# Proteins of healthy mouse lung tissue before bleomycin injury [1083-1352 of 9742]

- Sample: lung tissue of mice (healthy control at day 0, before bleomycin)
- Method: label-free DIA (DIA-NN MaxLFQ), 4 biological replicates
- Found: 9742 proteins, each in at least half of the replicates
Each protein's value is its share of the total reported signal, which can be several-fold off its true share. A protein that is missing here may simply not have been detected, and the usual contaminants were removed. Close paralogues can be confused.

1083. Rpl30 – Large ribosomal subunit protein eL30  0.013%
1084. Grb2 – Growth factor receptor-bound protein 2  0.013%
1085. Hnrnpdl – Heterogeneous nuclear ribonucleoprotein D-like  0.013%
1086. Cdh1 – Cadherin-1  0.013%
1087. Rab35 – Ras-related protein Rab-35  0.013%
1088. Atp5pd – ATP synthase peripheral stalk subunit d, mitochondrial  0.013%
1089. S100a9 – Protein S100-A9  0.013%
1090. Upf1 – Regulator of nonsense transcripts 1  0.013%
1091. Hivep2 – Transcription factor HIVEP2  0.013%
1092. Cgn – Cingulin  0.013%
1093. Fermt3 – Fermitin family homolog 3  0.013%
1094. Purb – Transcriptional regulator protein Pur-beta  0.013%
1095. Bsg – Basigin  0.013%
1096. Pfkl – ATP-dependent 6-phosphofructokinase, liver type  0.013%
1097. Ptgis – Prostacyclin synthase  0.013%
1098. Kpna3 – Importin subunit alpha-4  0.013%
1099. Yes1 – Tyrosine-protein kinase Yes  0.013%
1100. Uba7 – Ubiquitin-like modifier-activating enzyme 7  0.013%
1101. Mesd – LRP chaperone MESD  0.013%
1102. Qsox1 – Sulfhydryl oxidase 1  0.013%
1103. Hrg – Histidine-rich glycoprotein  0.013%
1104. Uso1 – General vesicular transport factor p115  0.013%
1105. Got1 – Aspartate aminotransferase, cytoplasmic  0.013%
1106. Ptgr3 – Prostaglandin reductase-3  0.013%
1107. Tax1bp3 – Tax1-binding protein 3  0.013%
1108. Igfbp7 – Insulin-like growth factor-binding protein 7  0.013%
1109. Apex1 – DNA repair nuclease/redox regulator APEX1  0.013%
1110. Sec31a – Protein transport protein Sec31A  0.013%
1111. Lrp1 – Prolow-density lipoprotein receptor-related protein 1  0.013%
1112. Comt – Catechol O-methyltransferase  0.013%
1113. Serping1 – Plasma protease C1 inhibitor  0.013%
1114. Cdc37 – Hsp90 co-chaperone Cdc37  0.013%
1115. Ndufv1 – NADH dehydrogenase [ubiquinone] flavoprotein 1, mitochondrial  0.013%
1116. Tgfb1i1 – Transforming growth factor beta-1-induced transcript 1 protein  0.013%
1117. Rbm3 – RNA-binding protein 3  0.013%
1118. Flii – Protein flightless-1 homolog  0.013%
1119. Dync1li2 – Cytoplasmic dynein 1 light intermediate chain 2  0.013%
1120. Eif3a – Eukaryotic translation initiation factor 3 subunit A  0.013%
1121. Nedd4 – E3 ubiquitin-protein ligase NEDD4  0.013%
1122. Lonp1 – Lon protease homolog, mitochondrial  0.013%
1123. Hint2 – Adenosine 5'-monophosphoramidase HINT2  0.013%
1124. Pmm2 – Phosphomannomutase 2  0.013%
1125. Dnajc8 – DnaJ homolog subfamily C member 8  0.013%
1126. Ptgfrn – Prostaglandin F2 receptor negative regulator  0.013%
1127. Tmem119 – Transmembrane protein 119  0.013%
1128. Pqbp1 – Polyglutamine-binding protein 1  0.013%
1129. Dynll2 – Dynein light chain 2, cytoplasmic  0.013%
1130. Ppp1ca – Serine/threonine-protein phosphatase PP1-alpha catalytic subunit  0.013%
1131. Ctbp1 – C-terminal-binding protein 1  0.013%
1132. Ctsh – Pro-cathepsin H  0.013%
1133. Rars1 – Arginine--tRNA ligase, cytoplasmic  0.013%
1134. Hck – Tyrosine-protein kinase HCK  0.013%
1135. Vamp3 – Vesicle-associated membrane protein 3  0.013%
1136. Tnpo2 – Transportin-2  0.013%
1137. Ttn – Titin  0.012%
1138. Atp1b3 – Sodium/potassium-transporting ATPase subunit beta-3  0.012%
1139. Nars1 – Asparagine--tRNA ligase, cytoplasmic  0.012%
1140. Etfdh – Electron transfer flavoprotein-ubiquinone oxidoreductase, mitochondrial  0.012%
1141. Serbp1 – SERPINE1 mRNA-binding protein 1  0.012%
1142. Gnaq – Guanine nucleotide-binding protein G(q) subunit alpha  0.012%
1143. Mical1 – [F-actin]-monooxygenase MICAL1  0.012%
1144. Ifngr1 – Interferon gamma receptor 1  0.012%
1145. Aldh1b1 – Aldehyde dehydrogenase X, mitochondrial  0.012%
1146. Actn2 – Alpha-actinin-2  0.012%
1147. Nipsnap2 – Protein NipSnap homolog 2  0.012%
1148. Akr1c14 – 3-alpha-hydroxysteroid dehydrogenase type 1  0.012%
1149. Mpz – Myelin protein P0  0.012%
1150. Ces1f – Carboxylesterase 1F  0.012%
1151. Dnaaf1 – Dynein axonemal assembly factor 1  0.012%
1152. Npepps – Puromycin-sensitive aminopeptidase  0.012%
1153. M6pr – Cation-dependent mannose-6-phosphate receptor  0.012%
1154. Asah1 – Acid ceramidase  0.012%
1155. Lmcd1 – LIM and cysteine-rich domains protein 1  0.012%
1156. Erlin2 – Erlin-2  0.012%
1157. Spcs3 – Signal peptidase complex subunit 3  0.012%
1158. Slc25a20 – Mitochondrial carnitine/acylcarnitine carrier protein  0.012%
1159. Epb41l5 – Band 4.1-like protein 5  0.012%
1160. Cept1 – Choline/ethanolaminephosphotransferase 1  0.012%
1161. Trim28 – Transcription intermediary factor 1-beta  0.012%
1162. Mapre2 – Microtubule-associated protein RP/EB family member 2  0.012%
1163. Gsr – Glutathione reductase, mitochondrial  0.012%
1164. Ruvbl2 – RuvB-like 2  0.012%
1165. Ak2 – Adenylate kinase 2, mitochondrial  0.012%
1166. Rpl36 – Large ribosomal subunit protein eL36  0.012%
1167. Cycs – Cytochrome c, somatic  0.012%
1168. Kank3 – KN motif and ankyrin repeat domain-containing protein 3  0.012%
1169. Hpn – Serine protease hepsin  0.012%
1170. Tpm4 – Tropomyosin alpha-4 chain  0.012%
1171. Anpep – Aminopeptidase N  0.012%
1172. Ddah1 – N(G),N(G)-dimethylarginine dimethylaminohydrolase 1  0.012%
1173. Samm50 – Sorting and assembly machinery component 50 homolog  0.012%
1174. Osbp – Oxysterol-binding protein 1  0.012%
1175. Trip6 – Thyroid receptor-interacting protein 6  0.012%
1176. Psmd3 – 26S proteasome non-ATPase regulatory subunit 3  0.012%
1177. Rps6ka3 – Ribosomal protein S6 kinase alpha-3  0.012%
1178. Mogs – Mannosyl-oligosaccharide glucosidase  0.012%
1179. Czib – CXXC motif containing zinc binding protein  0.012%
1180. Gmfb – Glia maturation factor beta  0.012%
1181. Slc25a11 – Mitochondrial 2-oxoglutarate/malate carrier protein  0.012%
1182. Dock9 – Dedicator of cytokinesis protein 9  0.012%
1183. Galk1 – Galactokinase  0.012%
1184. Copg1 – Coatomer subunit gamma-1  0.012%
1185. Dbnl – Drebrin-like protein  0.012%
1186. Dsp – Desmoplakin  0.012%
1187. Tpt1 – Translationally-controlled tumor protein  0.012%
1188. Kank2 – KN motif and ankyrin repeat domain-containing protein 2  0.012%
1189. Vars1 – Valine--tRNA ligase  0.012%
1190. Agpat3 – 1-acyl-sn-glycerol-3-phosphate acyltransferase gamma  0.012%
1191. Alyref – THO complex subunit 4  0.012%
1192. Arrb1 – Beta-arrestin-1  0.012%
1193. Ncstn – Nicastrin  0.012%
1194. Eif4e – Eukaryotic translation initiation factor 4E  0.012%
1195. Ddx19a – ATP-dependent RNA helicase DDX19A  0.012%
1196. Crat – Carnitine O-acetyltransferase  0.012%
1197. Lactb2 – Endoribonuclease LACTB2  0.012%
1198. Arpc3 – Actin-related protein 2/3 complex subunit 3  0.012%
1199. Aars1 – Alanine--tRNA ligase, cytoplasmic  0.012%
1200. Rcn1 – Reticulocalbin-1  0.012%
1201. Eml4 – Echinoderm microtubule-associated protein-like 4  0.012%
1202. Eif3l – Eukaryotic translation initiation factor 3 subunit L  0.012%
1203. Erap1 – Endoplasmic reticulum aminopeptidase 1  0.012%
1204. Khdrbs1 – KH domain-containing, RNA-binding, signal transduction-associated protein 1  0.012%
1205. Ostf1 – Osteoclast-stimulating factor 1  0.012%
1206. Egfr – Epidermal growth factor receptor  0.012%
1207. Hsd17b11 – Estradiol 17-beta-dehydrogenase 11  0.012%
1208. Gnao1 – Guanine nucleotide-binding protein G(o) subunit alpha  0.012%
1209. Itih4 – Inter alpha-trypsin inhibitor, heavy chain 4  0.012%
1210. Acot7 – Cytosolic acyl coenzyme A thioester hydrolase  0.012%
1211. Spag8 – Sperm-associated antigen 8  0.012%
1212. Flot1 – Flotillin-1  0.012%
1213. Itgav – Integrin alpha-V  0.012%
1214. Cemip2 – Cell surface hyaluronidase  0.012%
1215. Nqo1 – NAD(P)H dehydrogenase [quinone] 1  0.012%
1216. Cox6c – Cytochrome c oxidase subunit 6C  0.012%
1217. Npnt – Nephronectin  0.012%
1218. Chmp3 – Charged multivesicular body protein 3  0.012%
1219. Rock1 – Rho-associated protein kinase 1  0.012%
1220. Gpx4 – Phospholipid hydroperoxide glutathione peroxidase GPX4  0.012%
1221. Ano6 – Anoctamin-6  0.011%
1222. Efhd2 – EF-hand domain-containing protein D2  0.011%
1223. Atp5o – ATP synthase subunit O, mitochondrial  0.011%
1224. Tpd52l2 – Tumor protein D54  0.011%
1225. Cd82 – CD82 antigen  0.011%
1226. Safb – Scaffold attachment factor B1  0.011%
1227. Slc29a1 – Equilibrative nucleoside transporter 1  0.011%
1228. Nceh1 – Neutral cholesterol ester hydrolase 1  0.011%
1229. Psmb5 – Proteasome subunit beta type-5  0.011%
1230. Golga5 – Golgin subfamily A member 5  0.011%
1231. Lman1 – Protein ERGIC-53  0.011%
1232. Mta2 – Metastasis-associated protein MTA2  0.011%
1233. Lap3 – Cytosol aminopeptidase  0.011%
1234. Stk38 – Serine/threonine-protein kinase 38  0.011%
1235. Paics – Bifunctional phosphoribosylaminoimidazole carboxylase/phosphoribosylaminoimidazole succinocarboxamide synthetase  0.011%
1236. Afm – Afamin  0.011%
1237. Tmx4 – Thioredoxin-related transmembrane protein 4  0.011%
1238. Gpd1l – Glycerol-3-phosphate dehydrogenase 1-like protein  0.011%
1239. Magi3 – Membrane-associated guanylate kinase, WW and PDZ domain-containing protein 3  0.011%
1240. Ddx21 – Nucleolar RNA helicase 2  0.011%
1241. Tmem205 – Transmembrane protein 205  0.011%
1242. Numb – Protein numb homolog  0.011%
1243. Qars1 – Glutamine--tRNA ligase  0.011%
1244. Bcat2 – Branched-chain-amino-acid aminotransferase, mitochondrial  0.011%
1245. Ralgapb – Ral GTPase-activating protein subunit beta  0.011%
1246. Stk24 – Serine/threonine-protein kinase 24  0.011%
1247. Acad10 – Acyl-CoA dehydrogenase family member 10  0.011%
1248. Letm1 – Mitochondrial proton/calcium exchanger protein  0.011%
1249. Rtcb – RNA-splicing ligase RtcB homolog  0.011%
1250. Eif3g – Eukaryotic translation initiation factor 3 subunit G  0.011%
1251. Ppl – Periplakin  0.011%
1252. Atp5pb – ATP synthase peripheral stalk subunit b, mitochondrial  0.011%
1253. Plpbp – Pyridoxal phosphate homeostasis protein  0.011%
1254. Acsf2 – Medium-chain acyl-CoA ligase ACSF2, mitochondrial  0.011%
1255. Cad – Multifunctional protein CAD  0.011%
1256. Fmnl3 – Formin-like protein 3  0.011%
1257. Stt3a – Dolichyl-diphosphooligosaccharide--protein glycosyltransferase subunit STT3A  0.011%
1258. Dtna – Dystrobrevin alpha  0.011%
1259. Dhrs4 – Dehydrogenase/reductase SDR family member 4  0.011%
1260. Pld3 – 5'-3' exonuclease PLD3  0.011%
1261. Dbt – Lipoamide acyltransferase component of branched-chain alpha-keto acid dehydrogenase complex, mitochondrial  0.011%
1262. Nbea – Neurobeachin  0.011%
1263. Tpm2 – Tropomyosin beta chain  0.011%
1264. Cc2d1b – Coiled-coil and C2 domain-containing protein 1B  0.011%
1265. Pcdh1 – Protocadherin 1  0.011%
1266. Pi4ka – Phosphatidylinositol 4-kinase alpha  0.011%
1267. Eif5 – Eukaryotic translation initiation factor 5  0.011%
1268. Ewsr1 – RNA-binding protein EWS  0.011%
1269. Mybpc3 – Myosin-binding protein C, cardiac-type  0.011%
1270. Tcea1 – Transcription elongation factor A protein 1  0.011%
1271. Serpind1 – Heparin cofactor 2  0.011%
1272. Pals1 – Protein PALS1  0.011%
1273. Rida – 2-iminobutanoate/2-iminopropanoate deaminase  0.011%
1274. Sult1d1 – Sulfotransferase 1 family member D1  0.011%
1275. Slk – STE20-like serine/threonine-protein kinase  0.011%
1276. Numa1 – Nuclear mitotic apparatus protein 1  0.011%
1277. Pgam1 – Phosphoglycerate mutase 1  0.011%
1278. Dnajb4 – DnaJ homolog subfamily B member 4  0.011%
1279. Tfg – PB1 domain-containing protein  0.011%
1280. Dctn1 – Dynactin subunit 1  0.011%
1281. Otub1 – Ubiquitin thioesterase OTUB1  0.011%
1282. Atp8a1 – Phospholipid-transporting ATPase IA  0.011%
1283. Prkaca – cAMP-dependent protein kinase catalytic subunit alpha  0.011%
1284. C4b – Complement C4-B  0.011%
1285. Eppk1 – Epiplakin  0.011%
1286. Rab18 – Ras-related protein Rab-18  0.011%
1287. Diaph1 – Protein diaphanous homolog 1  0.011%
1288. Ndufb8 – NADH dehydrogenase [ubiquinone] 1 beta subcomplex subunit 8, mitochondrial  0.011%
1289. Tubb4a – Tubulin beta-4A chain  0.011%
1290. Ncln – BOS complex subunit NCLN  0.011%
1291. Sbds – Ribosome maturation protein SBDS  0.011%
1292. Ptpa – Serine/threonine-protein phosphatase 2A activator  0.011%
1293. Myct1 – Myc target protein 1  0.011%
1294. Cybb – NADPH oxidase 2  0.011%
1295. Capza1 – F-actin-capping protein subunit alpha-1  0.011%
1296. Rpl36a – Large ribosomal subunit protein eL42  0.011%
1297. Txlna – Alpha-taxilin  0.011%
1298. Gtf3c4 – General transcription factor 3C polypeptide 4  0.011%
1299. Ablim1 – Actin-binding LIM protein 1  0.011%
1300. Cdv3 – Protein CDV3  0.011%
1301. Ppa2 – Inorganic pyrophosphatase 2, mitochondrial  0.011%
1302. Nudt14 – Uridine diphosphate glucose pyrophosphatase NUDT14  0.011%
1303. Csad – Cysteine sulfinic acid decarboxylase  0.011%
1304. Sec24b – Sec24 related gene family, member B (S. cerevisiae)  0.011%
1305. Pard6b – Partitioning defective 6 homolog beta  0.011%
1306. Aamdc – Mth938 domain-containing protein  0.01%
1307. Dock4 – Dedicator of cytokinesis protein 4  0.01%
1308. Hip1 – Huntingtin-interacting protein 1  0.01%
1309. Eif4g1 – Eukaryotic translation initiation factor 4 gamma 1  0.01%
1310. Lars1 – Leucine--tRNA ligase, cytoplasmic  0.01%
1311. Eif3e – Eukaryotic translation initiation factor 3 subunit E  0.01%
1312. Top1 – DNA topoisomerase 1  0.01%
1313. Gls – Glutaminase kidney isoform, mitochondrial  0.01%
1314. Rtn3 – Reticulon-3  0.01%
1315. Ufc1 – Ubiquitin-fold modifier-conjugating enzyme 1  0.01%
1316. Vps26b – Vacuolar protein sorting-associated protein 26B  0.01%
1317. Ppp6c – Serine/threonine-protein phosphatase 6 catalytic subunit  0.01%
1318. Mtnd5 – NADH-ubiquinone oxidoreductase chain 5  0.01%
1319. Rps27 – Small ribosomal subunit protein eS27  0.01%
1320. Shank3 – SH3 and multiple ankyrin repeat domains protein 3  0.01%
1321. Acad8 – Isobutyryl-CoA dehydrogenase, mitochondrial  0.01%
1322. Art4 – Ecto-ADP-ribosyltransferase 4  0.01%
1323. Ccar2 – Cell cycle and apoptosis regulator protein 2  0.01%
1324. Itgb2 – Integrin beta-2  0.01%
1325. Stt3b – Dolichyl-diphosphooligosaccharide--protein glycosyltransferase subunit STT3B  0.01%
1326. Acat2 – Acetyl-CoA acetyltransferase, cytosolic  0.01%
1327. A0A097PUD0 – Anti-dectin-1 15E2 light chain  0.01%
1328. Plcb3 – 1-phosphatidylinositol 4,5-bisphosphate phosphodiesterase beta-3  0.01%
1329. Rab5a – Ras-related protein Rab-5A  0.01%
1330. Psmd11 – 26S proteasome non-ATPase regulatory subunit 11  0.01%
1331. Apoe – Apolipoprotein E  0.01%
1332. Emilin1 – EMILIN-1  0.01%
1333. Ighg3 – Immunoglobulin heavy constant gamma 3  0.01%
1334. Lsm8 – U6 snRNA-associated Sm-like protein LSm8  0.01%
1335. Ddb1 – DNA damage-binding protein 1  0.01%
1336. Ap1g1 – AP-1 complex subunit gamma-1  0.01%
1337. Ppp1r2 – Protein phosphatase inhibitor 2  0.01%
1338. Nup85 – Nuclear pore complex protein Nup85  0.01%
1339. Psmd5 – 26S proteasome non-ATPase regulatory subunit 5  0.01%
1340. Fbxo6 – F-box only protein 6  0.01%
1341. Ap3b1 – AP-3 complex subunit beta-1  0.01%
1342. Rpl15 – Large ribosomal subunit protein eL15  0.01%
1343. Nucks1 – Nuclear ubiquitous casein and cyclin-dependent kinase substrate 1  0.01%
1344. Lpcat3 – Lysophospholipid acyltransferase 5  0.01%
1345. Patj – InaD-like protein  0.01%
1346. Nampt – Nicotinamide phosphoribosyltransferase  0.01%
1347. Itih1 – Inter-alpha-trypsin inhibitor heavy chain H1  0.01%
1348. Psmd6 – 26S proteasome non-ATPase regulatory subunit 6  0.01%
1349. Psmc2 – 26S proteasome regulatory subunit 7  0.01%
1350. Sf3b3 – Splicing factor 3B subunit 3  0.01%
1351. Hist2h2aa1 – Histone H2A type 2-A  0.01%
1352. Nap1l4 – Nucleosome assembly protein 1-like 4  0.01%